Indolepyruvic acid

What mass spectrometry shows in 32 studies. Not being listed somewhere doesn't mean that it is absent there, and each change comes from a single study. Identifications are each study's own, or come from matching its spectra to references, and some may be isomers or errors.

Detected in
* blood plasma (Homo sapiens): 5 studies
* blood serum (Mus musculus): 4 studies
* A375 cells (Homo sapiens): 2 studies
* red blood cells (Homo sapiens): 2 studies
* blood plasma (Mus musculus): 2 studies
* liver (Mus musculus): 2 studies
* spleen (Mus musculus): 2 studies
* bone marrow-derived macrophages (Mus musculus): 2 studies
* milk (Capra hircus): 1 study
* xenograft tumor (Homo sapiens with Mus musculus): 1 study
* induced neurons (Homo sapiens): 1 study
* cerebrospinal fluid (Homo sapiens): 1 study
* blood serum (Homo sapiens): 1 study
* MDA-MB-453 cells (Homo sapiens): 1 study
* BT-549 cells (Homo sapiens): 1 study
* red blood cells (Homo sapiens with Plasmodium falciparum): 1 study
* platelets (Homo sapiens): 1 study
* A375-VR cells (Homo sapiens): 1 study
* blood serum (Mus musculus with Citrobacter portucalensis): 1 study
* urine (Mus musculus with Anaerostipes sp.): 1 study
* urine (Mus musculus with Citrobacter portucalensis): 1 study
* red blood cells (Mus musculus): 1 study
* feces (Mus musculus): 1 study
* heart (Mus musculus): 1 study
* duodenum (Mus musculus): 1 study
* brain (Mus musculus): 1 study
* colon (Mus musculus): 1 study
* cecal contents (Mus musculus): 1 study
* urine (Mus musculus): 1 study
* CAR-T cells (Mus musculus): 1 study
* bone marrow-derived macrophages (Mus musculus with Escherichia coli): 1 study
* extensor digitorum longus muscle (Mus musculus): 1 study
* soleus muscle (Mus musculus): 1 study
* flag leaf (Triticum aestivum): 1 study
* cultured cells (Trypanosoma brucei brucei): 1 study
* feces (microbial community with Mus musculus): 1 study

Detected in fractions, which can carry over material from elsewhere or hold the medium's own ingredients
* cultured cells, culture medium (Acutalibacter muris): 1 study
* cultured cells, culture medium (Akkermansia muciniphila): 1 study
* cultured cells, culture medium (Bacteroides caecimuris): 1 study
* cultured cells, culture medium (Bifidobacterium animalis): 1 study
* cultured cells, culture medium (Blautia coccoides): 1 study
* cultured cells, culture medium (Clostridium innocuum): 1 study
* cultured cells, culture medium (Enterocloster clostridioformis): 1 study
* cultured cells, culture medium (Enterococcus faecalis): 1 study
* cultured cells, culture medium (Escherichia coli): 1 study
* cultured cells, culture medium (Flavonifractor plautii): 1 study
* BT-549 cells, culture medium (Homo sapiens): 1 study
* culture medium (Homo sapiens): 1 study
* SUM159PT cells, culture medium (Homo sapiens): 1 study
* cultured cells, culture medium (Limosilactobacillus reuteri): 1 study
* cultured cells, culture medium (Turicimonas muris): 1 study

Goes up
* chronic 1% CCl4 vs olive oil control — serum of adult mice — 1.8x (n=6)
* chronic 10% CCl4 vs olive oil control — serum of adult mice — 3.6x (n=6)
* acute 1% CCl4 (single dose) vs olive oil control — serum of adult mice — 1.9x (n=6)
* acute 5% CCl4 (single dose) vs olive oil control — serum of adult mice — 2.3x (n=6)
* simplified microbiota colonization vs germ-free — cecum content of 12-week-old mice — 1.5x (n=8)
* Turicimonas muris culture vs uninoculated medium — culture supernatant of Turicimonas muris grown anaerobically in modified BHI broth vs uninoculated modified BHI broth processed like culture supernatants — 5.9x (n=4)
* high temperature vs control temperature, 10 days — flag leaves of stay-green bread wheat genotype — 1.6x (n=6)
* iron dextran infusion vs saline infusion, without irradiation — liver of adult mice — 2.4x (n=4)
* 42 days of cold storage vs 1 day — leukodepleted packed red blood cells from healthy adult donors in ACD-A/AS-3 additive solution, cold-stored — 4.2x (n=6)
* 9 Gy irradiation vs not irradiated, both saline-infused — spleen of mice — 1.9x (n=4)
* 10 Gy irradiation vs not irradiated, both saline-infused — spleen of mice — 1.7x (n=4)
* 9 Gy irradiation vs not irradiated, both iron-infused — spleen of mice — 1.8x (n=5)
* 10 Gy irradiation vs not irradiated, both iron-infused — spleen of mice — 2x (n=5)
* 11 Gy irradiation vs not irradiated, both iron-infused — spleen of mice — 2x (n=5)
* conventional microbiota vs germ-free — urine of adult male Swiss Webster mice — 2.6x (n=3)

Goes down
* conventional microbiota vs germ-free — cecal contents of adult male Swiss Webster mice — 1.9x (n=3)
* Bifidobacterium animalis culture vs uninoculated medium — culture supernatant of Bifidobacterium animalis grown anaerobically in modified BHI broth vs uninoculated modified BHI broth processed like culture supernatants — 2.7x (n=4)
* conventional microbiota vs germ-free — feces of adult male Swiss Webster mice — 2.8x (n=3)
* iron dextran infusion vs saline infusion — feces of mice — 2.5x (n=27)
* iron dextran infusion vs saline, both not irradiated — stool of mice — 3.1x (n=4)
* TNFα + IL1β vs vehicle, 48 h, attached — human MDA-MB-453 breast cancer cells cultured with 13C11-tryptophan — 1.8x (n=3)
* 8 Gy irradiation vs not irradiated, after iron dextran infusion — red blood cells of mice — 1.8x (n=5)